**Deoxyribonuclease-2-alpha (Dnase2), Rattus norvegicus [Q9QZK8]**

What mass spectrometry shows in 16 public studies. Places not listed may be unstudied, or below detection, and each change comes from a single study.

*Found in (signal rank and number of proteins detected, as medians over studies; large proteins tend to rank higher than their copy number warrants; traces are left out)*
PC12 cells	no. 1100 of 3900 (1 study)
NR8383 cells	no. 2000 of 6000 (1 study)
urine	no. 1200 of 1900 (1 study)
kidney	no. 3000 of 7600 (2 studies, 2800 to 3200)
lung	no. 3000 of 7600 (2 studies, 2200 to 3800)
kidney tubules	no. 2800 of 5900 (1 study)
submandibular gland	no. 2600 of 4700 (1 study)
prostate	no. 2600 of 3900 (1 study)
bone marrow mesenchymal stromal cells	no. 3500 of 7300 (1 study)
glomerulus	no. 3500 of 6200 (1 study)

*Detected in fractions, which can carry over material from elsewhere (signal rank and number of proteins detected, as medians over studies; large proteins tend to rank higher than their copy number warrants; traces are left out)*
cultured neuronal cells, culture medium	no. 760 of 2900 (1 study)

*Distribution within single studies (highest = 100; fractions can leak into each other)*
lung 100, kidney 39, testis 23

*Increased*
MCAO with 7 days reperfusion vs sham, in right cerebral cortex of adult rats: 2.8× (n=4)
MCAO with 14 days reperfusion vs sham, in right cerebral cortex of adult rats: 2.1× (n=4)
NHE6 knockout vs wild type, in hippocampus of young (1.5-month-old) male rats: 1.5× (n=7)
NHE6 knockout vs wild type, in hippocampus of 8.5-month-old male rats: 1.9× (n=7)
3 days of differentiation vs undifferentiated myoblasts, in membrane-enriched fraction of rat L6 myoblast cell line differentiated into myotubes: 1.3× (n=3)
7-day myotubes vs undifferentiated myoblasts, in membrane-enriched fraction of rat L6 myoblast cell line differentiated into myotubes: 1.5× (n=3)
Tbx18 transduction vs GFP transduction, in neonatal rat ventricular myocytes in culture: 1.7× (n=5)
Torin1 vs untreated, Fam134a knockout, in rat RCS chondrosarcoma cells: 1.6× (n=4)

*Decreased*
iE-DAP (24 h) vs untreated, in rat alveolar macrophage NR8383 cells: 1.6× (n=4)

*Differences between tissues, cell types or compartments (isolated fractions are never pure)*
lung vs kidney, in Rattus norvegicus: 2.2× higher (n=4)